Whole-cell proteome of human iPSC-derived macrophages (rows 1–230 of 5298)

Monocyte-like precursors derived from human induced pluripotent stem cells were differentiated into resting macrophages over six days with macrophage colony-stimulating factor (M-CSF). The cells were then kept in serum-free medium for three hours, either unstimulated or exposed to pro-inflammatory stimuli: bacterial lipopolysaccharide, interferon-gamma, or heat-killed E. coli, S. aureus or M. tuberculosis. The adherent cells were then lysed, and this list combines the lysates from all of these conditions.

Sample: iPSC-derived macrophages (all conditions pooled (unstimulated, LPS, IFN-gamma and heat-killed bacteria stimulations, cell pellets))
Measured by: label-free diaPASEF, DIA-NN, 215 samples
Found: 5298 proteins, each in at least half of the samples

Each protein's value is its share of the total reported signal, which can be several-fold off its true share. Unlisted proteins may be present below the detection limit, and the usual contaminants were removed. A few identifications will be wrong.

H2AC21 (Histone H2A type 2-B) [Q8IUE6]; 1.6%
ACTB (Actin, cytoplasmic 1) [P60709]; 1.6%
H2BC12/H2BC5/H2BC4/… (Histone H2B type 1-K) [O60814]; 1.3%
PPIA (Peptidyl-prolyl cis-trans isomerase A) [P62937]; 1.2%
TUBB (Tubulin beta chain) [P07437]; 1.1%
CTSD (Cathepsin D) [P07339]; 0.99%
EEF1A1 (Elongation factor 1-alpha 1) [P68104]; 0.97%
H4C1 (Histone H4) [P62805]; 0.96%
PFN1 (Profilin-1) [P07737]; 0.95%
GAPDH (Glyceraldehyde-3-phosphate dehydrogenase) [P04406]; 0.89%
VIM (Vimentin) [P08670]; 0.88%
CTSB (Cathepsin B) [P07858]; 0.79%
ANXA5 (Annexin A5) [P08758]; 0.76%
TUBA1C (Tubulin alpha-1C chain) [Q9BQE3]; 0.67%
PKM (Pyruvate kinase PKM) [P14618]; 0.65%
RPS27A (Ubiquitin-ribosomal protein eS31 fusion protein) [P62979]; 0.62%
CFL1 (Cofilin-1) [P23528]; 0.58%
HSPA8 (Heat shock cognate 71 kDa protein) [P11142]; 0.55%
LCP1 (Plastin-2) [P13796]; 0.55%
PGK1 (Phosphoglycerate kinase 1) [P00558]; 0.48%
HSP90AB1 (Heat shock protein HSP 90-beta) [P08238]; 0.47%
HSPA5 (Endoplasmic reticulum chaperone BiP) [P11021]; 0.45%
ANXA2 (Annexin A2) [P07355]; 0.43%
H3-7 (Histone H3-7) [Q5TEC6]; 0.41%
ENO1 (Alpha-enolase) [P06733]; 0.39%
F13A1 (Coagulation factor XIII A chain) [P00488]; 0.38%
MSN (Moesin) [P26038]; 0.37%
HSP90AA1 (Heat shock protein HSP 90-alpha) [P07900]; 0.36%
HSP90B1 (Endoplasmin) [P14625]; 0.35%
ATP5F1A (ATP synthase F(1) complex subunit alpha, mitochondrial) [P25705]; 0.34%
ATP5F1B (ATP synthase F(1) complex subunit beta, mitochondrial) [P06576]; 0.34%
GNA13 (Guanine nucleotide-binding protein subunit alpha-13) [Q14344]; 0.33%
H1-4 (Histone H1.4) [P10412]; 0.32%
TPI1 (Triosephosphate isomerase) [P60174]; 0.32%
H1-5 (Histone H1.5) [P16401]; 0.32%
LDHB (L-lactate dehydrogenase B chain) [P07195]; 0.3%
GSN (Gelsolin) [P06396]; 0.3%
IDH2 (Isocitrate dehydrogenase [NADP], mitochondrial) [P48735]; 0.28%
YWHAE (14-3-3 protein epsilon) [P62258]; 0.27%
PRDX1 (Peroxiredoxin-1) [Q06830]; 0.27%
HNRNPA2B1 (Heterogeneous nuclear ribonucleoproteins A2/B1) [P22626]; 0.27%
GSTO1 (Glutathione S-transferase omega-1) [P78417]; 0.27%
PDIA3 (Protein disulfide-isomerase A3) [P30101]; 0.27%
CAPZA1 (F-actin-capping protein subunit alpha-1) [P52907]; 0.27%
SLC25A5 (ADP/ATP translocase 2) [P05141]; 0.26%
CALR (Calreticulin) [P27797]; 0.26%
IDH1 (Isocitrate dehydrogenase [NADP] cytoplasmic) [O75874]; 0.26%
LGALS1 (Galectin-1) [P09382]; 0.26%
WAS (Actin nucleation-promoting factor WAS) [P42768]; 0.26%
ANXA6 (Annexin A6) [P08133]; 0.25%
PGAM1 (Phosphoglycerate mutase 1) [P18669]; 0.25%
FTL (Ferritin light chain) [P02792]; 0.25%
FSCN1 (Fascin) [Q16658]; 0.24%
LDHA (L-lactate dehydrogenase A chain) [P00338]; 0.24%
RPL23A (Large ribosomal subunit protein uL23) [P62750]; 0.24%
CLTC (Clathrin heavy chain 1) [Q00610]; 0.24%
TUBB4B (Tubulin beta-4B chain) [P68371]; 0.23%
HSPE1 (10 kDa heat shock protein, mitochondrial) [P61604]; 0.23%
RAP1A (Ras-related protein Rap-1A) [P62834]; 0.23%
IQGAP1 (Ras GTPase-activating-like protein IQGAP1) [P46940]; 0.23%
YWHAZ (14-3-3 protein zeta/delta) [P63104]; 0.22%
KCTD12 (BTB/POZ domain-containing protein KCTD12) [Q96CX2]; 0.22%
RAB7A (Ras-related protein Rab-7a) [P51149]; 0.22%
EIF4A1 (Eukaryotic initiation factor 4A-I) [P60842]; 0.21%
ARHGDIA (Rho GDP-dissociation inhibitor 1) [P52565]; 0.21%
MYH9 (Myosin-9) [P35579]; 0.21%
PCBP1 (Poly(rC)-binding protein 1) [Q15365]; 0.21%
CORO1A (Coronin-1A) [P31146]; 0.2%
TLN1 (Talin-1) [Q9Y490]; 0.2%
CLIC1 (Chloride intracellular channel protein 1) [O00299]; 0.2%
H2AC20/H2AC18 (Histone H2A type 2-C) [Q16777]; 0.2%
EEF2 (Elongation factor 2) [P13639]; 0.19%
MDH2 (Malate dehydrogenase, mitochondrial) [P40926]; 0.19%
PSME1 (Proteasome activator complex subunit 1) [Q06323]; 0.19%
RPS18 (Small ribosomal subunit protein uS13) [P62269]; 0.19%
ANXA1 (Annexin A1) [P04083]; 0.18%
ENO3 (Beta-enolase) [P13929]; 0.18%, found in 211 of 215
CAP1 (Adenylyl cyclase-associated protein 1) [Q01518]; 0.18%
ARPC4 (Actin-related protein 2/3 complex subunit 4) [P59998]; 0.18%
ACTR2 (Actin-related protein 2) [P61160]; 0.18%
HEXB (Beta-hexosaminidase subunit beta) [P07686]; 0.18%
TPM4 (Tropomyosin alpha-4 chain) [P67936]; 0.17%
GPX1 (Glutathione peroxidase 1) [P07203]; 0.17%
HNRNPC (Heterogeneous nuclear ribonucleoproteins C1/C2) [P07910]; 0.17%
RAN (GTP-binding nuclear protein Ran) [P62826]; 0.17%
FABP5 (Fatty acid-binding protein 5) [Q01469]; 0.17%
ACTA2 (Actin, aortic smooth muscle) [P62736]; 0.17%
TRAP1 (Heat shock protein 75 kDa, mitochondrial) [Q12931]; 0.16%
TKT (Transketolase) [P29401]; 0.16%
LASP1 (LIM and SH3 domain protein 1) [Q14847]; 0.16%
PYGL (Glycogen phosphorylase, liver form) [P06737]; 0.16%
WDR1 (WD repeat-containing protein 1) [O75083]; 0.16%
PLD3 (5'-3' exonuclease PLD3) [Q8IV08]; 0.16%
HSPA1A/HSPA1B (Heat shock 70 kDa protein 1A) [P0DMV8]; 0.16%
GNAI2 (Guanine nucleotide-binding protein G(i) subunit alpha-2) [P04899]; 0.16%
ALDOA (Fructose-bisphosphate aldolase A) [P04075]; 0.16%
GPNMB (Transmembrane glycoprotein NMB) [Q14956]; 0.15%
TPM3 (Tropomyosin alpha-3 chain) [P06753]; 0.15%
NAMPT (Nicotinamide phosphoribosyltransferase) [P43490]; 0.15%
HSPA9 (Stress-70 protein, mitochondrial) [P38646]; 0.15%
CTSZ (Cathepsin Z) [Q9UBR2]; 0.15%
RPL6 (Large ribosomal subunit protein eL6) [Q02878]; 0.15%
RAB1A (Ras-related protein Rab-1A) [P62820]; 0.15%
ARPC5 (Actin-related protein 2/3 complex subunit 5) [O15511]; 0.15%
CPVL (Probable serine carboxypeptidase CPVL) [Q9H3G5]; 0.15%
COTL1 (Coactosin-like protein) [Q14019]; 0.15%
RAB21 (Ras-related protein Rab-21) [Q9UL25]; 0.14%, found in 214 of 215
ACTR3 (Actin-related protein 3) [P61158]; 0.14%
CAPG (Macrophage-capping protein) [P40121]; 0.14%
RAC1 (Ras-related C3 botulinum toxin substrate 1) [P63000]; 0.14%
H2AZ1/H2AZ2 (Histone H2A.Z) [P0C0S5]; 0.14%
CNDP2 (Cytosolic non-specific dipeptidase) [Q96KP4]; 0.14%
LAP3 (Cytosol aminopeptidase) [P28838]; 0.14%
CD14 (Monocyte differentiation antigen CD14) [P08571]; 0.14%
PPIB (Peptidyl-prolyl cis-trans isomerase B) [P23284]; 0.14%
RPL12 (Large ribosomal subunit protein uL11) [P30050]; 0.14%
P4HB (Protein disulfide-isomerase) [P07237]; 0.13%
RPL27A (Large ribosomal subunit protein uL15) [P46776]; 0.13%
HNRNPA1 (Heterogeneous nuclear ribonucleoprotein A1) [P09651]; 0.13%
VAT1 (Synaptic vesicle membrane protein VAT-1 homolog) [Q99536]; 0.13%
ACTBL2 (Beta-actin-like protein 2) [Q562R1]; 0.13%
NPC2 (NPC intracellular cholesterol transporter 2) [P61916]; 0.13%
AKR1B1 (Aldo-keto reductase family 1 member B1) [P15121]; 0.13%
S100A4 (Protein S100-A4) [P26447]; 0.13%
MDH1 (Malate dehydrogenase, cytoplasmic) [P40925]; 0.13%
RPS8 (Small ribosomal subunit protein eS8) [P62241]; 0.13%
PGD (6-phosphogluconate dehydrogenase, decarboxylating) [P52209]; 0.13%
RAB5C (Ras-related protein Rab-5C) [P51148]; 0.13%
RPS16 (Small ribosomal subunit protein uS9) [P62249]; 0.13%
MYL12A (Myosin regulatory light chain 12A) [P19105]; 0.12%
GNPDA1 (Glucosamine-6-phosphate deaminase 1) [P46926]; 0.12%
FERMT3 (Fermitin family homolog 3) [Q86UX7]; 0.12%
HNRNPK (Heterogeneous nuclear ribonucleoprotein K) [P61978]; 0.12%
CAPZB (F-actin-capping protein subunit beta) [P47756]; 0.12%
HNRNPU (Heterogeneous nuclear ribonucleoprotein U) [Q00839]; 0.12%
TUBA4A (Tubulin alpha-4A chain) [P68366]; 0.12%
GDI2 (Rab GDP dissociation inhibitor beta) [P50395]; 0.12%
CTSS (Cathepsin S) [P25774]; 0.12%
PLEC (Plectin) [Q15149]; 0.12%
RPS6 (Small ribosomal subunit protein eS6) [P62753]; 0.12%
RPL31 (Large ribosomal subunit protein eL31) [P62899]; 0.12%
ASAH1 (Acid ceramidase) [Q13510]; 0.12%
PCBP2 (Poly(rC)-binding protein 2) [Q15366]; 0.12%
STIP1 (Stress-induced-phosphoprotein 1) [P31948]; 0.12%
AHNAK (Neuroblast differentiation-associated protein AHNAK) [Q09666]; 0.11%
CTSC (Dipeptidyl peptidase 1) [P53634]; 0.11%
HSPD1 (60 kDa heat shock protein, mitochondrial) [P10809]; 0.11%
YWHAB (14-3-3 protein beta/alpha) [P31946]; 0.11%
FTH1 (Ferritin heavy chain) [P02794]; 0.11%
GNS (N-acetylglucosamine-6-sulfatase) [P15586]; 0.11%
ARHGDIB (Rho GDP-dissociation inhibitor 2) [P52566]; 0.11%
PABPC1 (Polyadenylate-binding protein 1) [P11940]; 0.11%
CANX (Calnexin) [P27824]; 0.11%
CBX5 (Chromobox protein homolog 5) [P45973]; 0.11%, found in 185 of 215
ATP6V1E1 (V-type proton ATPase subunit E 1) [P36543]; 0.11%
VCP (Transitional endoplasmic reticulum ATPase) [P55072]; 0.11%
SRSF3 (Serine/arginine-rich splicing factor 3) [P84103]; 0.11%
ZYX (Zyxin) [Q15942]; 0.11%
RPS3A (Small ribosomal subunit protein eS1) [P61247]; 0.11%
RHOA (Transforming protein RhoA) [P61586]; 0.11%
MACROH2A1 (Core histone macro-H2A.1) [O75367]; 0.11%
SOD2 (Superoxide dismutase [Mn], mitochondrial) [P04179]; 0.11%
FBP1 (Fructose-1,6-bisphosphatase 1) [P09467]; 0.1%, found in 214 of 215
TXN (Thioredoxin) [P10599]; 0.1%
NME2 (Nucleoside diphosphate kinase B) [P22392]; 0.1%
RPL7 (Large ribosomal subunit protein uL30) [P18124]; 0.1%
CYBB (NADPH oxidase 2) [P04839]; 0.1%
SERPINB6 (Serpin B6) [P35237]; 0.1%
NCF4 (Neutrophil cytosol factor 4) [Q15080]; 0.1%
VDAC1 (Non-selective voltage-gated ion channel VDAC1) [P21796]; 0.1%
FKBP1A (Peptidyl-prolyl cis-trans isomerase FKBP1A) [P62942]; 0.1%
TPD52L2 (Tumor protein D54) [O43399]; 0.1%
TUBA1A (Tubulin alpha-1A chain) [Q71U36]; 0.1%
SLC25A3 (Solute carrier family 25 member 3) [Q00325]; 0.099%
SEPTIN2 (Septin-2) [Q15019]; 0.098%
H3C1/H3-3A/H3C15 (Histone H3.1) [P68431]; 0.096%
HNRNPM (Heterogeneous nuclear ribonucleoprotein M) [P52272]; 0.095%
CYRIB (CYFIP-related Rac1 interactor B) [Q9NUQ9]; 0.095%
FLNA (Filamin-A) [P21333]; 0.095%
GPI (Glucose-6-phosphate isomerase) [P06744]; 0.094%
FUCA1 (Tissue alpha-L-fucosidase) [P04066]; 0.094%
RPS19 (Small ribosomal subunit protein eS19) [P39019]; 0.094%
PDIA6 (Protein disulfide-isomerase A6) [Q15084]; 0.094%
RPL27 (Large ribosomal subunit protein eL27) [P61353]; 0.094%
RPS25 (Small ribosomal subunit protein eS25) [P62851]; 0.093%
HEXA (Beta-hexosaminidase subunit alpha) [P06865]; 0.092%
STAB1 (Stabilin-1) [Q9NY15]; 0.092%
RPS13 (Small ribosomal subunit protein uS15) [P62277]; 0.092%
SNX2 (Sorting nexin-2) [O60749]; 0.091%
RPL26 (Large ribosomal subunit protein uL24) [P61254]; 0.091%
DDOST (Dolichyl-diphosphooligosaccharide--protein glycosyltransferase 48 kDa subunit) [P39656]; 0.091%
SQOR (Sulfide:quinone oxidoreductase, mitochondrial) [Q9Y6N5]; 0.091%
ATP5MG (ATP synthase F(0) complex subunit g, mitochondrial) [O75964]; 0.09%
RPL11 (Large ribosomal subunit protein uL5) [P62913]; 0.09%
ERP29 (Endoplasmic reticulum resident protein 29) [P30040]; 0.089%
RPS3 (Small ribosomal subunit protein uS3) [P23396]; 0.089%
EIF5A (Eukaryotic translation initiation factor 5A-1) [P63241]; 0.088%
COX4I1 (Cytochrome c oxidase subunit 4 isoform 1, mitochondrial) [P13073]; 0.087%
DDX5 (Probable ATP-dependent RNA helicase DDX5) [P17844]; 0.087%
HADHA (Trifunctional enzyme subunit alpha, mitochondrial) [P40939]; 0.086%
MARCKS (Myristoylated alanine-rich C-kinase substrate) [P29966]; 0.086%
FCER1G (High affinity immunoglobulin epsilon receptor subunit gamma) [P30273]; 0.086%
ARPC1B (Actin-related protein 2/3 complex subunit 1B) [O15143]; 0.086%
TAGLN2 (Transgelin-2) [P37802]; 0.085%
HSP90AB2P (Putative heat shock protein HSP 90-beta 2) [Q58FF8]; 0.085%
BAX (Apoptosis regulator BAX) [Q07812]; 0.084%
ACTN4 (Alpha-actinin-4) [O43707]; 0.084%
TALDO1 (Transaldolase) [P37837]; 0.084%
HNRNPD (Heterogeneous nuclear ribonucleoprotein D0) [Q14103]; 0.083%
NCEH1 (Neutral cholesterol ester hydrolase 1) [Q6PIU2]; 0.083%
TPP1 (Tripeptidyl-peptidase 1) [O14773]; 0.082%
ARPC3 (Actin-related protein 2/3 complex subunit 3) [O15145]; 0.082%
LAMP1 (Lysosome-associated membrane glycoprotein 1) [P11279]; 0.082%
SAMHD1 (Deoxynucleoside triphosphate triphosphohydrolase SAMHD1) [Q9Y3Z3]; 0.082%
RAB11B (Ras-related protein Rab-11B) [Q15907]; 0.08%
TAF15 (TATA-binding protein-associated factor 2N) [Q92804]; 0.08%, found in 213 of 215
RNPEP (Aminopeptidase B) [Q9H4A4]; 0.08%
NUDT5 (ADP-sugar pyrophosphatase) [Q9UKK9]; 0.08%
CDC42 (Cell division control protein 42 homolog) [P60953]; 0.08%
LRRC59 (Leucine-rich repeat-containing protein 59) [Q96AG4]; 0.079%
CD44 (CD44 antigen) [P16070]; 0.079%
PDIA4 (Protein disulfide-isomerase A4) [P13667]; 0.079%
CORO1C (Coronin-1C) [Q9ULV4]; 0.079%
STMN1 (Stathmin) [P16949]; 0.079%
YWHAG (14-3-3 protein gamma) [P61981]; 0.078%
ATP5PO (ATP synthase peripheral stalk subunit OSCP, mitochondrial) [P48047]; 0.078%
RPL14 (Large ribosomal subunit protein eL14) [P50914]; 0.078%
PNP (Purine nucleoside phosphorylase) [P00491]; 0.078%
H2BC26 (Histone H2B type 3-B) [Q8N257]; 0.077%
HADHB (Trifunctional enzyme subunit beta, mitochondrial) [P55084]; 0.077%

Alongside the usual abundant cytoskeletal, glycolytic, chaperone and histone proteins, the lysosomal proteases cathepsin D and cathepsin B rank high, as do the leukocyte actin-bundler plastin-2 and coagulation factor XIII A chain, a protein typical of macrophages. Because resting and stimulated cells are pooled, levels of inducible proteins reflect a mixture of states. The cells come from only a few iPSC donor lines, each measured repeatedly, so the replicates are not independent individuals.